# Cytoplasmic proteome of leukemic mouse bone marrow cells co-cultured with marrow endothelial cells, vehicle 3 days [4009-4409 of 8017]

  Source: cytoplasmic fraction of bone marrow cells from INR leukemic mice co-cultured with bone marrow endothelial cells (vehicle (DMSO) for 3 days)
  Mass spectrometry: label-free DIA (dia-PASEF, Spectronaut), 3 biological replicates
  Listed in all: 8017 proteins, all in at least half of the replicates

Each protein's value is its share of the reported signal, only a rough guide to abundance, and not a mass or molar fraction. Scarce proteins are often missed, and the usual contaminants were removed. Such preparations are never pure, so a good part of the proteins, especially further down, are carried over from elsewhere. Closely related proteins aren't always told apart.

| symbol | description | share (ppm) |
| --- | --- | --- |
| Mknk1 | MAP kinase-interacting serine/threonine-protein kinase 1 | 16 |
| Hmmr | Hyaluronan mediated motility receptor | 16 |
| Rp2 | Protein XRP2 | 16 |
| Sec11a | Signal peptidase complex catalytic subunit SEC11A | 16 |
| Arf2 | ADP-ribosylation factor 2 | 16 |
| Nomo1 | BOS complex subunit NOMO1 | 16 |
| Aagab | Alpha- and gamma-adaptin-binding protein p34 | 16 |
| Setdb1 | Histone-lysine N-methyltransferase SETDB1 | 16 |
| Katnal1 | Katanin p60 ATPase-containing subunit A-like 1 | 16 |
| Ap1s3 | AP-1 complex subunit sigma-3 | 16 |
| Dctn6 | Dynactin subunit 6 | 16 |
| Arb2a | Cotranscriptional regulator ARB2A | 16 |
| Atp6v0a1 | V-type proton ATPase 116 kDa subunit a 1 | 16 |
| Dgki | Diacylglycerol kinase iota | 16 |
| Rgs19 | Regulator of G-protein signaling 19 | 16 |
| Cdc26 | Anaphase-promoting complex subunit CDC26 | 16 |
| Nab2 | NGFI-A-binding protein 2 | 16 |
| Arhgef18 | Rho guanine nucleotide exchange factor 18 | 16 |
| Dyrk1b | Dual specificity tyrosine-phosphorylation-regulated kinase 1B | 16 |
| Scarb2 | Lysosome membrane protein 2 | 16 |
| Hgsnat | Heparan-alpha-glucosaminide N-acetyltransferase | 16 |
| Polr3d | DNA-directed RNA polymerase III subunit RPC4 | 16 |
| Iqcb1 | IQ calmodulin-binding motif-containing protein 1 | 16 |
| Dna2 | DNA replication ATP-dependent helicase/nuclease DNA2 | 16 |
| Nav3 | Neuron navigator 3 | 16 |
| Esyt2 | Extended synaptotagmin-2 | 16 |
| Ighmbp2 | DNA-binding protein SMUBP-2 | 16 |
| Prr14 | Proline-rich protein 14 | 16 |
| Tcp11l2 | T-complex protein 11-like protein 2 | 16 |
| Gfer | FAD-linked sulfhydryl oxidase ALR | 16 |
| Pcca | Propionyl-CoA carboxylase alpha chain, mitochondrial | 16 |
| Tanc1 | Protein TANC1 | 16 |
| Wdr3 | WD repeat-containing protein 3 | 16 |
| Med18 | Mediator of RNA polymerase II transcription subunit 18 | 16 |
| Arrdc1 | Arrestin domain-containing protein 1 | 16 |
| Cd244 | Natural killer cell receptor 2B4 | 16 |
| Kctd5 | BTB/POZ domain-containing protein KCTD5 | 16 |
| Dguok | Deoxyguanosine kinase, mitochondrial | 16 |
| Wac | WW domain-containing adapter protein with coiled-coil | 16 |
| Ice2 | Little elongation complex subunit 2 | 16 |
| Tsc1 | Hamartin | 16 |
| Klhl25 | Kelch-like protein 25 | 16 |
| Klf13 | Krueppel-like factor 13 | 16 |
| Mospd2 | Motile sperm domain-containing protein 2 | 16 |
| Crbn | Protein cereblon | 16 |
| Narf | Nuclear prelamin A recognition factor | 16 |
| Brip1 | Fanconi anemia group J protein homolog | 16 |
| Gmeb1 | Glucocorticoid modulatory element-binding protein 1 | 16 |
| Top2b | DNA topoisomerase 2-beta | 16 |
| Bst2 | Bone marrow stromal antigen 2 | 16 |
| Prkcb | Protein kinase C beta type | 16 |
| Dap | Death-associated protein 1 | 16 |
| Dlat | Dihydrolipoyllysine-residue acetyltransferase component of pyruvate dehydrogenase complex, mitochondrial | 16 |
| Tstd2 | Thiosulfate sulfurtransferase/rhodanese-like domain-containing protein 2 | 16 |
| Arid3a | AT-rich interactive domain-containing protein 3A | 16 |
| Tia1 | Cytotoxic granule associated RNA binding protein TIA1 | 16 |
| Nt5e | 5'-nucleotidase | 16 |
| Gps2 | G protein pathway suppressor 2 | 16 |
| Tfdp1 | Transcription factor Dp-1 | 16 |
| Pias1 | E3 SUMO-protein ligase PIAS1 | 16 |
| Tipin | TIMELESS-interacting protein | 16 |
| Ldlrap1 | Low density lipoprotein receptor adapter protein 1 | 16 |
| Ppp1r10 | Serine/threonine-protein phosphatase 1 regulatory subunit 10 | 16 |
| Ppp1r13l | RelA-associated inhibitor | 16 |
| Atp5f1c | ATP synthase F(1) complex subunit gamma, mitochondrial | 16 |
| Mef2a | Myocyte-specific enhancer factor 2A | 16 |
| Inpp4a | Inositol polyphosphate-4-phosphatase type I A | 16 |
| Rad51c | DNA repair protein RAD51 homolog 3 | 16 |
| Usp45 | Ubiquitin carboxyl-terminal hydrolase 45 | 16 |
| Meaf6 | Chromatin modification-related protein MEAF6 | 16 |
| Ankrd10 | Ankyrin repeat domain-containing protein 10 | 16 |
| Dhx8 | ATP-dependent RNA helicase DHX8 | 16 |
| Fuca2 | Plasma alpha-L-fucosidase | 15 |
| Ibtk | Inhibitor of Bruton tyrosine kinase | 15 |
| Tbc1d8b | TBC1 domain family member 8B | 15 |
| Acsf2 | Medium-chain acyl-CoA ligase ACSF2, mitochondrial | 15 |
| Jmjd7 | Bifunctional peptidase and (3S)-lysyl hydroxylase Jmjd7 | 15 |
| Sharpin | Sharpin | 15 |
| Hsdl1 | Inactive hydroxysteroid dehydrogenase-like protein 1 | 15 |
| Srek1 | Splicing regulatory glutamine/lysine-rich protein 1 | 15 |
| Atr | Serine/threonine-protein kinase ATR | 15 |
| Aifm1 | Apoptosis-inducing factor 1, mitochondrial | 15 |
| Naip2 | Baculoviral IAP repeat-containing protein 1b | 15 |
| Pi4kb | Phosphatidylinositol 4-kinase beta | 15 |
| Msantd2 | Myb/SANT-like DNA-binding domain-containing protein 2 | 15 |
| Tp53bp1 | TP53-binding protein 1 | 15 |
| Ttc33 | Tetratricopeptide repeat protein 33 | 15 |
| P10404 | MLV-related proviral Env polyprotein | 15 |
| Als2 | Alsin | 15 |
| Atf7 | Cyclic AMP-dependent transcription factor ATF-7 | 15 |
| Otud5 | OTU domain-containing protein 5 | 15 |
| Mlst8 | Target of rapamycin complex subunit LST8 | 15 |
| Cdca7 | Cell division cycle-associated protein 7 | 15 |
| Pde4dip | Myomegalin | 15 |
| Arhgap32 | Rho GTPase-activating protein 32 | 15 |
| Cd81 | CD81 antigen | 15 |
| Ssbp2 | Single-stranded DNA-binding protein 2 | 15 |
| Med8 | Mediator of RNA polymerase II transcription subunit 8 | 15 |
| Ndufaf4 | NADH dehydrogenase [ubiquinone] 1 alpha subcomplex assembly factor 4 | 15 |
| Ttpal | Alpha-tocopherol transfer protein-like | 15 |
| Acads | Short-chain specific acyl-CoA dehydrogenase, mitochondrial | 15 |
| Pgam5 | Serine/threonine-protein phosphatase PGAM5, mitochondrial | 15 |
| Cactin | Splicing factor Cactin | 15 |
| Eaf1 | ELL-associated factor 1 | 15 |
| Srpra | Signal recognition particle receptor subunit alpha | 15 |
| Ube4a | Ubiquitin conjugation factor E4 A | 15 |
| Numb | Protein numb homolog | 15 |
| Phactr4 | Phosphatase and actin regulator 4 | 15 |
| Runx1 | Runt-related transcription factor 1 | 15 |
| Daxx | Death domain-associated protein 6 | 15 |
| R3hdm2 | R3H domain-containing protein 2 | 15 |
| Bmx | Cytoplasmic tyrosine-protein kinase BMX | 15 |
| Ston2 | Stonin-2 | 15 |
| Fam32a | Protein FAM32A | 15 |
| Dennd6a | Protein DENND6A | 15 |
| Dus2 | tRNA-dihydrouridine(20) synthase [NAD(P)+]-like | 15 |
| Plxnb2 | Plexin-B2 | 15 |
| Ankrd49 | Ankyrin repeat domain-containing protein 49 | 15 |
| Ift56 | Intraflagellar transport protein 56 | 15 |
| Ssh3 | Protein phosphatase Slingshot homolog 3 | 15 |
| Rer1 | Protein RER1 | 15 |
| Arpin | Arpin | 15 |
| Ubac1 | Ubiquitin-associated domain-containing protein 1 | 15 |
| Ganc | Neutral alpha-glucosidase C | 15 |
| Trex1 | Three-prime repair exonuclease 1 | 15 |
| Cnbp | CCHC-type zinc finger nucleic acid binding protein | 15 |
| Thoc1 | THO complex subunit 1 | 15 |
| Rreb1 | Ras-responsive element-binding protein 1 | 15 |
| Kin | DNA/RNA-binding protein KIN17 | 15 |
| Tfam | Transcription factor A, mitochondrial | 15 |
| Pwp2 | Periodic tryptophan protein 2 homolog | 15 |
| Lbh | Protein LBH | 15 |
| Med27 | Mediator of RNA polymerase II transcription subunit 27 | 15 |
| Rbbp6 | E3 ubiquitin-protein ligase RBBP6 | 15 |
| Afmid | Kynurenine formamidase | 15 |
| Ttc32 | Tetratricopeptide repeat protein 32 | 15 |
| Gcfc2 | Intron Large complex component GCFC2 | 15 |
| Kif1c | Kinesin-like protein KIF1C | 15 |
| Trim34a | E3 ubiquitin-protein ligase TRIM34A | 15 |
| Znrf2 | E3 ubiquitin-protein ligase ZNRF2 | 15 |
| Fxn | Frataxin, mitochondrial | 15 |
| Specc1l | Cytospin-A | 15 |
| Znhit2 | Zinc finger HIT domain-containing protein 2 | 15 |
| Pus3 | tRNA pseudouridine(38/39) synthase | 15 |
| Ttc7a | Tetratricopeptide repeat protein 7A | 15 |
| Max | Protein max | 15 |
| Lyst | Lysosomal-trafficking regulator | 15 |
| Polk | DNA polymerase kappa | 15 |
| Dock6 | Dedicator of cytokinesis protein 6 | 15 |
| Golga7 | Golgin subfamily A member 7 | 15 |
| Limk1 | LIM domain kinase 1 | 15 |
| Nhsl2 | NHS-like protein 2 | 15 |
| Eps8 | Epidermal growth factor receptor kinase substrate 8 | 15 |
| Praf2 | PRA1 family protein 2 | 15 |
| Ctbs | Di-N-acetylchitobiase | 15 |
| Smg5 | Nonsense-mediated mRNA decay factor SMG5 | 15 |
| Whamm | WASP homolog-associated protein with actin, membranes and microtubules | 15 |
| Cytip | Cytohesin-interacting protein | 15 |
| Smarcad1 | SWI/SNF-related matrix-associated actin-dependent regulator of chromatin subfamily A containing DEAD/H box 1 | 15 |
| Tnrc6a | Trinucleotide repeat-containing gene 6A protein | 15 |
| Tmed8 | Protein TMED8 | 15 |
| Tm9sf4 | Transmembrane 9 superfamily member 4 | 15 |
| Pop5 | Ribonuclease P/MRP protein subunit POP5 | 15 |
| Bbx | HMG box transcription factor BBX | 15 |
| Ttl | Tubulin--tyrosine ligase | 15 |
| Cdc45 | Cell division control protein 45 homolog | 15 |
| Wsb2 | WD repeat and SOCS box-containing protein 2 | 15 |
| Blm | RecQ-like DNA helicase BLM | 14 |
| Rab23 | Ras-related protein Rab-23 | 14 |
| Vps8 | Vacuolar protein sorting-associated protein 8 homolog | 14 |
| Ezh2 | Histone-lysine N-methyltransferase EZH2 | 14 |
| Grcc10 | Protein C10 | 14 |
| Cox6b1 | Cytochrome c oxidase subunit 6B1 | 14 |
| Aurka | Aurora kinase A | 14 |
| Irf8 | Interferon regulatory factor 8 | 14 |
| Gch1 | GTP cyclohydrolase 1 | 14 |
| Cdr2l | Cerebellar degeneration-related protein 2-like | 14 |
| Fbxw11 | F-box/WD repeat-containing protein 11 | 14 |
| Gpn2 | GPN-loop GTPase 2 | 14 |
| Rrp15 | RRP15-like protein | 14 |
| Capn5 | Calpain-5 | 14 |
| Naip5 | Baculoviral IAP repeat-containing protein 1e | 14 |
| Arnt | Aryl hydrocarbon receptor nuclear translocator | 14 |
| Ctss | Cathepsin S | 14 |
| Gsdme | Gasdermin-E | 14 |
| Mitd1 | MIT domain-containing protein 1 | 14 |
| Lbr | Delta(14)-sterol reductase LBR | 14 |
| Mcrip2 | MAPK regulated corepressor interacting protein 2 | 14 |
| Ect2 | Protein ECT2 | 14 |
| Neu1 | Sialidase-1 | 14 |
| Borcs7 | BLOC-1-related complex subunit 7 | 14 |
| Taf5l | TAF5-like RNA polymerase II p300/CBP-associated factor-associated factor 65 kDa subunit 5L | 14 |
| Sting1 | Stimulator of interferon genes protein | 14 |
| Dxo | Decapping and exoribonuclease protein | 14 |
| Creld2 | Protein disulfide isomerase Creld2 | 14 |
| Abl2 | Tyrosine-protein kinase ABL2 | 14 |
| Rap2c | Ras-related protein Rap-2c | 14 |
| Htatip2 | Protein HTATIP2 | 14 |
| Vps41 | Vacuolar protein sorting-associated protein 41 homolog | 14 |
| Scrn3 | Secernin-3 | 14 |
| Sh3pxd2a | SH3 and PX domain-containing protein 2A | 14 |
| Poldip3 | Polymerase delta-interacting protein 3 | 14 |
| Dgka | Diacylglycerol kinase alpha | 14 |
| Ift27 | Intraflagellar transport protein 27 homolog | 14 |
| Tmbim6 | Bax inhibitor 1 | 14 |
| Gga3 | ADP-ribosylation factor-binding protein GGA3 | 14 |
| Gosr2 | Golgi SNAP receptor complex member 2 | 14 |
| Naa38 | N-alpha-acetyltransferase 38, NatC auxiliary subunit | 14 |
| Crtc1 | CREB-regulated transcription coactivator 1 | 14 |
| Cbr3 | Carbonyl reductase [NADPH] 3 | 14 |
| Nptn | Neuroplastin | 14 |
| C2cd5 | C2 domain-containing protein 5 | 14 |
| Ubr3 | E3 ubiquitin-protein ligase UBR3 | 14 |
| Ylpm1 | YLP motif-containing protein 1 | 14 |
| Mtrr | Methionine synthase reductase | 14 |
| Kif14 | Kinesin-like protein KIF14 | 14 |
| Rnf10 | E3 ubiquitin-protein ligase RNF10 | 14 |
| Syne1 | Nesprin-1 | 14 |
| Cdk8 | Cyclin-dependent kinase 8 | 14 |
| Tank | TRAF family member-associated NF-kappa-B activator | 14 |
| Spcs2 | Signal peptidase complex subunit 2 | 14 |
| Tyw5 | tRNA wybutosine-synthesizing protein 5 | 14 |
| Tlk2 | Serine/threonine-protein kinase tousled-like 2 | 14 |
| Fmnl3 | Formin-like protein 3 | 14 |
| Atg13 | Autophagy-related protein 13 | 14 |
| Nvl | Nuclear valosin-containing protein-like | 14 |
| Lamtor3 | Ragulator complex protein LAMTOR3 | 14 |
| Hif1an | Hypoxia-inducible factor 1-alpha inhibitor | 14 |
| Tsen54 | tRNA-splicing endonuclease subunit Sen54 | 14 |
| Chaf1a | Chromatin assembly factor 1 subunit A | 14 |
| Usp32 | Ubiquitin carboxyl-terminal hydrolase 32 | 14 |
| Kif3b | Kinesin-like protein KIF3B | 14 |
| Mocos | Molybdenum cofactor sulfurase | 14 |
| Ipo13 | Importin-13 | 14 |
| Pak4 | Serine/threonine-protein kinase PAK 4 | 14 |
| Arhgef3 | Rho guanine nucleotide exchange factor 3 | 14 |
| Dnmt3a | DNA (cytosine-5)-methyltransferase 3A | 14 |
| Ly86 | Lymphocyte antigen 86 | 14 |
| B4galnt1 | Beta-1,4 N-acetylgalactosaminyltransferase 1 | 14 |
| Brd3 | Bromodomain-containing protein 3 | 14 |
| Cd28 | T-cell-specific surface glycoprotein CD28 | 14 |
| Lrr1 | Leucine-rich repeat protein 1 | 14 |
| Bcam | Basal cell adhesion molecule | 14 |
| Camsap1 | Calmodulin-regulated spectrin-associated protein 1 | 14 |
| Itfg2 | KICSTOR complex protein ITFG2 | 14 |
| Lsm14b | Protein LSM14 homolog B | 14 |
| Ccdc69 | Coiled-coil domain-containing protein 69 | 14 |
| Ctsl | Procathepsin L | 14 |
| Samd4b | Protein Smaug homolog 2 | 14 |
| Minpp1 | Multiple inositol polyphosphate phosphatase 1 | 14 |
| Rprd1a | Regulation of nuclear pre-mRNA domain-containing protein 1A | 14 |
| Kbtbd2 | Kelch repeat and BTB domain-containing protein 2 | 14 |
| Ufsp2 | Ufm1-specific protease 2 | 14 |
| Phaf1 | Phagosome assembly factor 1 | 14 |
| Slc25a12 | Electrogenic aspartate/glutamate antiporter SLC25A12, mitochondrial | 14 |
| Gls | Glutaminase kidney isoform, mitochondrial | 14 |
| Rab24 | Ras-related protein Rab-24 | 14 |
| Kif22 | Kinesin-like protein KIF22 | 14 |
| Chd1 | Chromodomain-helicase-DNA-binding protein 1 | 14 |
| Ints14 | Integrator complex subunit 14 | 14 |
| Tsen15 | tRNA-splicing endonuclease subunit Sen15 | 14 |
| Sgf29 | SAGA-associated factor 29 | 14 |
| Osbpl3 | Oxysterol-binding protein-related protein 3 | 14 |
| Ammecr1l | AMMECR1-like protein | 14 |
| Eme1 | Structure-specific endonuclease subunit EME1 | 14 |
| Chchd6 | MICOS complex subunit Mic25 | 14 |
| Rnf14 | E3 ubiquitin-protein ligase RNF14 | 13 |
| Polr2f | DNA-directed RNA polymerases I, II, and III subunit RPABC2 | 13 |
| Yy1 | Transcriptional repressor protein YY1 | 13 |
| Dstyk | Dual serine/threonine and tyrosine protein kinase | 13 |
| Smad3 | Mothers against decapentaplegic homolog 3 | 13 |
| Fbxo30 | F-box only protein 30 | 13 |
| Taf6l | TAF6-like RNA polymerase II p300/CBP-associated factor-associated factor 65 kDa subunit 6L | 13 |
| Cep85 | Centrosomal protein of 85 kDa | 13 |
| Luzp1 | Leucine zipper protein 1 | 13 |
| Cd93 | Complement component C1q receptor | 13 |
| Ppic | Peptidyl-prolyl cis-trans isomerase C | 13 |
| Fbxo28 | F-box only protein 28 | 13 |
| Snx14 | Sorting nexin-14 | 13 |
| Wwp2 | NEDD4-like E3 ubiquitin-protein ligase WWP2 | 13 |
| Fkbpl | FK506-binding protein-like | 13 |
| Eef1akmt2 | EEF1A lysine methyltransferase 2 | 13 |
| Tent4b | Terminal nucleotidyltransferase 4B | 13 |
| Nip7 | 60S ribosome subunit biogenesis protein NIP7 homolog | 13 |
| Mmp14 | Matrix metalloproteinase-14 | 13 |
| Gmnn | Geminin | 13 |
| Topbp1 | DNA topoisomerase 2-binding protein 1 | 13 |
| Sdf2l1 | Stromal cell-derived factor 2-like protein 1 | 13 |
| Nmes1 | Normal mucosa of esophagus-specific gene 1 protein | 13 |
| Taf12 | Transcription initiation factor TFIID subunit 12 | 13 |
| Rasal1 | RasGAP-activating-like protein 1 | 13 |
| Tbc1d9 | TBC1 domain family member 9 | 13 |
| Klhl9 | Kelch-like protein 9 | 13 |
| Mitf | Microphthalmia-associated transcription factor | 13 |
| Ktn1 | Kinectin | 13 |
| Acsl1 | Long-chain-fatty-acid--CoA ligase 1 | 13 |
| Lgals8 | Galectin-8 | 13 |
| Atp5me | ATP synthase F(0) complex subunit e, mitochondrial | 13 |
| Lsg1 | Large subunit GTPase 1 homolog | 13 |
| Ercc1 | DNA excision repair protein ERCC-1 | 13 |
| Lacc1 | Purine nucleoside phosphorylase LACC1 | 13 |
| Tubgcp6 | Gamma-tubulin complex component 6 | 13 |
| Nenf | Neudesin | 13 |
| Pcmtd2 | Protein-L-isoaspartate O-methyltransferase domain-containing protein 2 | 13 |
| Sugp1 | SURP and G-patch domain-containing protein 1 | 13 |
| Poc1b | POC1 centriolar protein homolog B | 13 |
| Atp6v0c | V-type proton ATPase 16 kDa proteolipid subunit c | 13 |
| Srgap1 | SLIT-ROBO Rho GTPase-activating protein 1 | 13 |
| Tle6 | Transducin-like enhancer protein 6 | 13 |
| Cmc1 | COX assembly mitochondrial protein homolog | 13 |
| Pde4a | 3',5'-cyclic-AMP phosphodiesterase 4A | 13 |
| Spout1 | 28S rRNA (uridine-N(3))-methyltransferase | 13 |
| Ube2w | Ubiquitin-conjugating enzyme E2 W | 13 |
| Sacs | Sacsin | 13 |
| Cdk19 | Cyclin-dependent kinase 19 | 13 |
| Usp48 | Ubiquitin carboxyl-terminal hydrolase 48 | 13 |
| Crybg3 | Beta/gamma crystallin domain-containing protein 3 | 13 |
| Cox7c | Cytochrome c oxidase subunit 7C, mitochondrial | 13 |
| Plod2 | Procollagen-lysine,2-oxoglutarate 5-dioxygenase 2 | 13 |
| Nin | Ninein | 13 |
| Ccnt1 | Cyclin-T1 | 13 |
| Rc3h1 | Roquin-1 | 13 |
| Smad5 | Mothers against decapentaplegic homolog 5 | 13 |
| Pex14 | Peroxisomal membrane protein PEX14 | 13 |
| Wasl | Actin nucleation-promoting factor WASL | 13 |
| Lnx2 | Ligand of Numb protein X 2 | 13 |
| Xylb | Xylulose kinase | 13 |
| Nid1 | Nidogen-1 | 13 |
| Vamp3 | Vesicle-associated membrane protein 3 | 13 |
| Nmnat3 | Nicotinamide/nicotinic acid mononucleotide adenylyltransferase 3 | 13 |
| Ctif | CBP80/20-dependent translation initiation factor | 13 |
| Gse1 | Genetic suppressor element 1 | 13 |
| Vapb | Vesicle-associated membrane protein-associated protein B | 13 |
| Mrtfa | Myocardin-related transcription factor A | 13 |
| Irf5 | Interferon regulatory factor 5 | 13 |
| Atp5pb | ATP synthase peripheral stalk subunit b, mitochondrial | 13 |
| Btbd1 | BTB/POZ domain-containing protein 1 | 13 |
| Mapkap1 | Target of rapamycin complex 2 subunit MAPKAP1 | 13 |
| Vcpkmt | Protein N-lysine methyltransferase METTL21D | 13 |
| Med25 | Mediator of RNA polymerase II transcription subunit 25 | 13 |
| Zswim8 | Zinc finger SWIM domain-containing protein 8 | 13 |
| Nek1 | Serine/threonine-protein kinase Nek1 | 13 |
| Ppfia2 | Liprin-alpha-2 | 13 |
| Atp5f1e | ATP synthase F(1) complex subunit epsilon, mitochondrial | 13 |
| Ldb1 | LIM domain-binding protein 1 | 13 |
| Rab44 | Ras-related protein Rab-44 | 13 |
| Chchd3 | MICOS complex subunit Mic19 | 13 |
| Prpf18 | Pre-mRNA-splicing factor 18 | 13 |
| Sorbs3 | Vinexin | 13 |
| Fam114a1 | Protein Noxp20 | 13 |
| Q8K039 | Uncharacterized protein KIAA1143 homolog | 13 |
| Polr3e | DNA-directed RNA polymerase III subunit RPC5 | 13 |
| Mettl14 | N(6)-adenosine-methyltransferase non-catalytic subunit METTL14 | 13 |
| Rad51 | DNA repair protein RAD51 homolog 1 | 13 |
| Tbc1d7 | TBC1 domain family member 7 | 13 |
| Stx4 | Syntaxin-4 | 13 |
| Myadm | Myeloid-associated differentiation marker | 13 |
| Talpid3 | Protein TALPID3 | 13 |
| Ints5 | Integrator complex subunit 5 | 13 |
| Nkap | NF-kappa-B-activating protein | 13 |
| Akap1 | A-kinase anchor protein 1, mitochondrial | 13 |
| Dab2 | Disabled homolog 2 | 13 |
| Mta1 | Metastasis-associated protein MTA1 | 13 |
| Stau2 | Double-stranded RNA-binding protein Staufen homolog 2 | 13 |
| Noc2l | Nucleolar complex protein 2 homolog | 13 |
| Usb1 | U6 snRNA phosphodiesterase 1 | 13 |
| Gtf2h4 | General transcription factor IIH subunit 4 | 13 |
| Ints12 | Integrator complex subunit 12 | 13 |
| Mfge8 | Lactadherin | 13 |
| Elf2 | ETS-related transcription factor Elf-2 | 13 |
| Bub1 | Mitotic checkpoint serine/threonine-protein kinase BUB1 | 13 |
| Uqcrc1 | Cytochrome b-c1 complex subunit 1, mitochondrial | 13 |
| Baz1b | Tyrosine-protein kinase BAZ1B | 13 |
| Stard10 | START domain-containing protein 10 | 13 |
| Pnpt1 | Polyribonucleotide nucleotidyltransferase 1, mitochondrial | 13 |
| Gsta4 | Glutathione S-transferase A4 | 13 |
| Trit1 | tRNA dimethylallyltransferase | 13 |
| Hdac8 | Histone deacetylase 8 | 13 |
| Nprl3 | GATOR1 complex protein NPRL3 | 13 |
| Ctla2b | Protein CTLA-2-beta | 13 |
| Rangrf | Ran guanine nucleotide release factor | 13 |
| Cdipt | CDP-diacylglycerol--inositol 3-phosphatidyltransferase | 13 |
| Znhit3 | Zinc finger HIT domain-containing protein 3 | 13 |
| Smpdl3a | Cyclic GMP-AMP phosphodiesterase SMPDL3A | 13 |
| Vrk3 | Serine/threonine-protein kinase VRK3 | 13 |
| Mettl5 | rRNA N(6)-adenosine-methyltransferase METTL5 | 13 |
| Cry2 | Cryptochrome-2 | 13 |
| Sec61a1 | Protein transport protein Sec61 subunit alpha isoform 1 | 13 |
| Smyd2 | N-lysine methyltransferase SMYD2 | 13 |
| Atf2 | Cyclic AMP-dependent transcription factor ATF-2 | 13 |
| Nsrp1 | Nuclear speckle splicing regulatory protein 1 | 13 |
| Gpd2 | Glycerol-3-phosphate dehydrogenase, mitochondrial | 12 |
| Mical3 | [F-actin]-monooxygenase MICAL3 | 12 |
| Armh3 | Armadillo-like helical domain-containing protein 3 | 12 |
| Lrrc57 | Leucine-rich repeat-containing protein 57 | 12 |
| Q9D9H8 | Mitochondrial protein C2orf69 homolog | 12 |
| Tcf25 | Ribosome quality control complex subunit TCF25 | 12 |
| Gsta1 | Glutathione S-transferase A1 | 12 |
| Tcf3 | Transcription factor E2-alpha | 12 |
| Fahd1 | Oxaloacetate tautomerase FAHD1, mitochondrial | 12 |
| Lsm11 | U7 snRNA-associated Sm-like protein LSm11 | 12 |